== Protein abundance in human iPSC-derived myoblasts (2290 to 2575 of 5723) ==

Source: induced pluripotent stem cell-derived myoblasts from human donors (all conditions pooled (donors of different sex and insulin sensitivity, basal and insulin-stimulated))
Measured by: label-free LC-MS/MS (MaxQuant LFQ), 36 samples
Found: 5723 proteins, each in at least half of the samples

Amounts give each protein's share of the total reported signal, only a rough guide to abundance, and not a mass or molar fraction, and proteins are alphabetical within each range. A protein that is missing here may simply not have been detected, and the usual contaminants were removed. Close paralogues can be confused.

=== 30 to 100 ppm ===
Mth938 domain-containing protein (AAMDC)
Angio-associated migratory cell protein (AAMP)
Multidrug resistance-associated protein 1 (ABCC1)
3-ketoacyl-CoA thiolase, peroxisomal (ACAA1)
Glycogen debranching enzyme (AGL)
Protein ELYS (AHCTF1)
Protein AHNAK2 (AHNAK2)
A-kinase anchor protein 9 (AKAP9)
Aldehyde dehydrogenase family 3 member A2 (ALDH3A2)
Delta-1-pyrroline-5-carboxylate dehydrogenase, mitochondrial (ALDH4A1)
Alkaline phosphatase, tissue-nonspecific isozyme (ALPL)
Ankyrin-3 (ANK3)
Ankyrin repeat and LEM domain-containing protein 2 (ANKLE2)
Anoctamin-6 (ANO6)
AP-3 complex subunit sigma-1 (AP3S1)
Apolipoprotein E (APOE)
DCC-interacting protein 13-alpha (APPL1)
ADP-ribosylation factor 5 (ARF5)
ADP-ribosylation factor 6 (ARF6)
Rho GTPase-activating protein 35 (ARHGAP35)
Armadillo repeat-containing protein 6 (ARMC6)
Armadillo repeat-containing X-linked protein 3 (ARMCX3)
Arylsulfatase B (ARSB)
Activating signal cointegrator 1 complex subunit 2 (ASCC2)
Set1/Ash2 histone methyltransferase complex subunit ASH2 (ASH2L)
V-type proton ATPase subunit d 1 (ATP6V0D1)
V-type proton ATPase subunit D (ATP6V1D)
B-cell receptor-associated protein 29 (BCAP29)
Branched-chain-amino-acid aminotransferase, mitochondrial (BCAT2)
Bcl-2-like protein 13 (BCL2L13)
Biorientation of chromosomes in cell division protein 1-like 1 (BOD1L1)
Protein BRICK1 (BRK1)
Core-binding factor subunit beta (CBFB)
Coiled-coil domain-containing protein 25 (CCDC25)
Endosialin (CD248)
Cdc42 effector protein 1 (CDC42EP1)
Cyclin-dependent kinase 6 (CDK6)
Ceramide synthase 2 (CERS2)
Ceramide transfer protein (CERT1)
MICOS complex subunit MIC25 (CHCHD6)
Chromodomain-helicase-DNA-binding protein 2 (CHD2)
Chitinase domain-containing protein 1 (CHID1)
Charged multivesicular body protein 1b (CHMP1B)
Calsyntenin-2 (CLSTN2)
Carboxymethylenebutenolidase homolog (CMBL)
Contactin-associated protein 1 (CNTNAP1)
Collagen alpha-1(XI) chain (COL11A1)
COMM domain-containing protein 2 (COMMD2)
COMM domain-containing protein 3 (COMMD3)
COP9 signalosome complex subunit 7b (COPS7B)
Coatomer subunit zeta-1 (COPZ1)
Cytochrome c oxidase subunit 6A1, mitochondrial (COX6A1)
Cleavage and polyadenylation specificity factor subunit 1 (CPSF1)
Quinone oxidoreductase-like protein 1 (CRYZL1)
Cleavage stimulation factor subunit 3 (CSTF3)
Transcriptional repressor CTCF (CTCF)
Cathepsin Z (CTSZ)
Dolichyl-diphosphooligosaccharide--protein glycosyltransferase subunit DAD1 (DAD1)
Death-associated protein 1 (DAP)
Lipoamide acyltransferase component of branched-chain alpha-keto acid dehydrogenase complex, mitochondrial (DBT)
Serine/threonine-protein kinase DCLK1 (DCLK1)
DCN1-like protein 1 (DCUN1D1)
Triacylglycerol hydrolase DDHD2 (DDHD2)
Sphingolipid delta(4)-desaturase DES1 (DEGS1)
Deoxyribose-phosphate aldolase (DERA)
Dihydrofolate reductase (DHFR)
Dehydrogenase/reductase SDR family member 7 (DHRS7)
Pre-mRNA-splicing factor ATP-dependent RNA helicase DHX16 (DHX16)
ATP-dependent RNA helicase DHX29 (DHX29)
Endoribonuclease Dicer (DICER1)
Disco-interacting protein 2 homolog B (DIP2B)
DIS3-like exonuclease 2 (DIS3L2)
Dynein axonemal assembly factor 5 (DNAAF5)
DNA (cytosine-5)-methyltransferase 3A (DNMT3A)
5-hydroxymethyl-dUMP N-hydrolase (DNPH1)
Zinc finger protein ubi-d4 (DPF2)
Dipeptidyl peptidase 2 (DPP7)
Dihydropyrimidinase-related protein 4 (DPYSL4)
Desmocollin-2 (DSC2)
Enhancer of mRNA-decapping protein 3 (EDC3)
Elongation factor-like GTPase 1 (EFL1)
Eukaryotic translation initiation factor 4E-binding protein 1 (EIF4EBP1)
Eukaryotic translation initiation factor 4 gamma 3 (EIF4G3)
ELMO domain-containing protein 2 (ELMOD2)
Elongator complex protein 1 (ELP1)
Echinoderm microtubule-associated protein-like 2 (EML2)
Epidermal growth factor receptor kinase substrate 8 (EPS8)
Erlin-1 (ERLIN1)
Endoplasmic reticulum metallopeptidase 1 (ERMP1)
Exocyst complex component 2 (EXOC2)
Exocyst complex component 3 (EXOC3)
Protein FAM114A2 (FAM114A2)
Protein FAM98B (FAM98B)
FERM, ARHGEF and pleckstrin domain-containing protein 1 (FARP1)
FH1/FH2 domain-containing protein 1 (FHOD1)
Formin-like protein 3 (FMNL3)
RNA-binding protein FXR2 (FXR2)
Cyclin-G-associated kinase (GAK)
Galactose mutarotase (GALM)
GDP-L-fucose synthase (GFUS)
ADP-ribosylation factor-binding protein GGA1 (GGA1)
PDZ domain-containing protein GIPC1 (GIPC1)
ARF GTPase-activating protein GIT2 (GIT2)
Glutaredoxin-related protein 5, mitochondrial (GLRX5)
Bifunctional UDP-N-acetylglucosamine 2-epimerase/N-acetylmannosamine kinase (GNE)
Golgi-associated PDZ and coiled-coil motif-containing protein (GOPC)
Glypican-6 (GPC6)
GRIP1-associated protein 1 (GRIPAP1)
Glutamate-rich WD repeat-containing protein 1 (GRWD1)
Glycogen synthase kinase-3 beta (GSK3B)
General transcription factor 3C polypeptide 5 (GTF3C5)
Hematopoietic lineage cell-specific protein (HCLS1)
Haloacid dehalogenase-like hydrolase domain-containing protein 2 (HDHD2)
HLA class I histocompatibility antigen, C alpha chain (HLA-C)
Histone PARylation factor 1 (HPF1)
Huntingtin (HTT)
Isoamyl acetate-hydrolyzing esterase 1 homolog (IAH1)
Isocitrate dehydrogenase [NAD] subunit gamma, mitochondrial (IDH3G)
Phosphatidylinositol 3,4,5-trisphosphate 5-phosphatase 2 (INPPL1)
IST1 homolog (IST1)
Integrin beta-6 (ITGB6)
Protein ITPRID2 (ITPRID2)
Kinase D-interacting substrate of 220 kDa (KIDINS220)
KIF-binding protein (KIFBP)
Endoribonuclease LACTB2 (LACTB2)
Leucine--tRNA ligase, mitochondrial (LARS2)
Lipid droplet-associated hydrolase (LDAH)
Low-density lipoprotein receptor (LDLR)
RNA polymerase-associated protein LEO1 (LEO1)
DNA ligase 1 (LIG1)
U6 snRNA-associated Sm-like protein LSm2 (LSM2)
U6 snRNA-associated Sm-like protein LSm7 (LSM7)
Luc7-like protein 3 (LUC7L3)
Mitotic spindle assembly checkpoint protein MAD1 (MAD1L1)
Alpha-mannosidase 2 (MAN2A1)
Dual specificity mitogen-activated protein kinase kinase 4 (MAP2K4)
MAP7 domain-containing protein 1 (MAP7D1)
MAP kinase-activated protein kinase 2 (MAPKAPK2)
Muscleblind-like protein 1 (MBNL1)
Midasin (MDN1)
Homeobox protein Meis2 (MEIS2)
Microfibrillar-associated protein 1 (MFAP1)
Microsomal glutathione S-transferase 1 (MGST1)
Matrix metalloproteinase-14 (MMP14)
Protein MON2 homolog (MON2)
Mannose-6-phosphate isomerase (MPI)
Myelin protein zero-like protein 1 (MPZL1)
Large ribosomal subunit protein uL11m (MRPL11)
Large ribosomal subunit protein uL15m (MRPL15)
Large ribosomal subunit protein bL19m (MRPL19)
Large ribosomal subunit protein uL3m (MRPL3)
Large ribosomal subunit protein uL30m (MRPL30)
Large ribosomal subunit protein mL39 (MRPL39)
Large ribosomal subunit protein mL42 (MRPL42)
Large ribosomal subunit protein uL29m (MRPL47)
Large ribosomal subunit protein mL49 (MRPL49)
Large ribosomal subunit protein mL53 (MRPL53)
Small ribosomal subunit protein uS11m (MRPS11)
Small ribosomal subunit protein uS3m (MRPS24)
Small ribosomal subunit protein mS26 (MRPS26)
Large ribosomal subunit protein mL65 (MRPS30)
Methionine synthase (MTR)
Diphosphomevalonate decarboxylase (MVD)
c-Myc-binding protein (MYCBP)
N-alpha-acetyltransferase 25, NatB auxiliary subunit (NAA25)
Gamma-soluble NSF attachment protein (NAPG)
Protein NDRG1 (NDRG1)
NADH dehydrogenase [ubiquinone] 1 alpha subcomplex assembly factor 2 (NDUFAF2)
NADH dehydrogenase [ubiquinone] 1 beta subcomplex subunit 10 (NDUFB10)
Adaptin ear-binding coat-associated protein 2 (NECAP2)
Negative elongation factor A (NELFA)
Negative elongation factor B (NELFB)
Nexilin (NEXN)
Nuclear factor NF-kappa-B p105 subunit (NFKB1)
Nucleolar complex protein 3 homolog (NOC3L)
Nucleolar complex protein 4 homolog (NOC4L)
Nucleolar protein 6 (NOL6)
Nucleolar protein 14 (NOP14)
Ribosyldihydronicotinamide dehydrogenase [quinone] (NQO2)
5'(3')-deoxyribonucleotidase, cytosolic type (NT5C)
Nucleotide triphosphate diphosphatase NUDT15 (NUDT15)
Nucleoporin Nup37 (NUP37)
Prolyl 3-hydroxylase OGFOD1 (OGFOD1)
OTU domain-containing protein 4 (OTUD4)
Phosphofurin acidic cluster sorting protein 1 (PACS1)
Serine/threonine-protein kinase PAK 4 (PAK4)
Propionyl-CoA carboxylase alpha chain, mitochondrial (PCCA)
Propionyl-CoA carboxylase beta chain, mitochondrial (PCCB)
2',5'-phosphodiesterase 12 (PDE12)
Pyruvate dehydrogenase protein X component, mitochondrial (PDHX)
Peflin (PEF1)
Peroxisomal membrane protein 11B (PEX11B)
Peroxisomal biogenesis factor 19 (PEX19/DCAF8)
Pleckstrin homology-like domain family B member 1 (PHLDB1)
Phosphatidylinositol 4,5-bisphosphate 3-kinase catalytic subunit beta isoform (PIK3CB)
Peptidyl-prolyl cis-trans isomerase NIMA-interacting 4 (PIN4)
Putative phospholipase B-like 2 (PLBD2)
1-phosphatidylinositol 4,5-bisphosphate phosphodiesterase beta-3 (PLCB3)
Pleckstrin homology domain-containing family A member 5 (PLEKHA5)
Phosphomannomutase 2 (PMM2)
Protein O-glucosyltransferase 3 (POGLUT3)
Ribonucleases P/MRP protein subunit POP1 (POP1)
Amidophosphoribosyltransferase (PPAT)
Liprin-alpha-1 (PPFIA1)
Calcineurin subunit B type 1 (PPP3R1)
Serine/threonine-protein phosphatase 4 regulatory subunit 1 (PPP4R1)
Serine/threonine-protein phosphatase 6 regulatory subunit 1 (PPP6R1)
Guanine nucleotide-exchange factor SEC12 (PREB)
Protein kinase C iota type (PRKCI)
Ribose-phosphate pyrophosphokinase 2 (PRPS2)
Protein PRRC1 (PRRC1)
Presenilin-1 (PSEN1)
Proteasome activator complex subunit 4 (PSME4)
Prostaglandin E synthase 2 (PTGES2)
Putative peptidyl-tRNA hydrolase PTRHD1 (PTRHD1)
Pseudouridine-5'-phosphatase (PUDP)
Pseudouridylate synthase 7 homolog (PUS7)
Ras-related protein Rab-34 (RAB34)
Ras-related protein Rap-2b (RAP2B)
Serine hydrolase RBBP9 (RBBP9)
RNA binding protein fox-1 homolog 2 (RBFOX2/RBFOX1)
RNA-binding protein 26 (RBM26)
RAB11-binding protein RELCH (RELCH)
Oligoribonuclease, mitochondrial (REXO2)
Replication factor C subunit 3 (RFC3)
mRNA cap guanine-N(7) methyltransferase (RNMT)
Ribosomal RNA processing protein 1 homolog A (RRP1)
Ribosomal RNA-processing protein 7 homolog A (RRP7A)
RUN and FYVE domain-containing protein 1 (RUFY1)
Serine--tRNA ligase, mitochondrial (SARS2)
Secretory carrier-associated membrane protein 3 (SCAMP3)
Protein SCO1 homolog, mitochondrial (SCO1)
Retinoid-inducible serine carboxypeptidase (SCPEP1)
N-terminal kinase-like protein (SCYL1)
Stromal cell-derived factor 2 (SDF2)
Stromal cell-derived factor 2-like protein 1 (SDF2L1)
Protein transport protein Sec23B (SEC23B)
Protein transport protein Sec24A (SEC24A)
Translocation protein SEC62 (SEC62)
Histone-lysine N-methyltransferase SETD7 (SETD7)
Splicing factor 3B subunit 6 (SF3B6)
Secreted frizzled-related protein 1 (SFRP1)
Paired amphipathic helix protein Sin3a (SIN3A)
Solute carrier family 12 member 4 (SLC12A4)
Zinc transporter ZIP10 (SLC39A10)
SWI/SNF-related matrix-associated actin-dependent regulator of chromatin subfamily D member 1 (SMARCD1)
SWI/SNF-related matrix-associated actin-dependent regulator of chromatin subfamily E member 1 (SMARCE1)
Sphingomyelin phosphodiesterase 4 (SMPD4)
Protein-lysine N-trimethyltransferase SMYD5 (SMYD5)
Alpha-synuclein (SNCA)
Small nuclear ribonucleoprotein F (SNRPF)
SNW domain-containing protein 1 (SNW1)
Sorting nexin-18 (SNX18)
Sorting nexin-9 (SNX9)
Vinexin (SORBS3)
Signal peptidase complex subunit 3 (SPCS3)
Steroid receptor RNA activator 1 (SRA1)
Signal transducer and activator of transcription 2 (STAT2)
Signal transducer and activator of transcription 6 (STAT6)
STE20/SPS1-related proline-alanine-rich protein kinase (STK39)
Serine/threonine-protein kinase 4 (STK4)
Syntaxin-binding protein 2 (STXBP2)
ATP-dependent RNA helicase SUPV3L1, mitochondrial (SUPV3L1)
Symplekin (SYMPK)
Nesprin-1 (SYNE1)
Deoxyribonuclease TATDN1 (TATDN1)
Protein O-mannosyl-transferase TMTC3 (TMTC3)
Transportin-2 (TNPO2)
Targeting protein for Xklp2 (TPX2)
Trafficking protein particle complex subunit 3 (TRAPPC3)
Tripartite motif-containing protein 16 (TRIM16)
E3 ubiquitin-protein ligase TRIM33 (TRIM33)
TRIO and F-actin-binding protein (TRIOBP)
Multifunctional methyltransferase subunit TRM112-like protein (TRMT112)
Tumor susceptibility gene 101 protein (TSG101)
Pre-rRNA-processing protein TSR1 homolog (TSR1)
Ubiquitin-like protein 5 (UBL5)
Ubiquitin carboxyl-terminal hydrolase 15 (USP15)
Guanine nucleotide exchange factor VAV2 (VAV2)
VPS35 endosomal protein-sorting factor-like (VPS35L)
Vacuolar protein-sorting-associated protein 36 (VPS36)
Vacuolar protein sorting-associated protein VTA1 homolog (VTA1)
Wings apart-like protein homolog (WAPL)
WD repeat and FYVE domain-containing protein 1 (WDFY1)
WD repeat-containing protein 36 (WDR36)
Zinc finger C2HC domain-containing protein 1A (ZC2HC1A)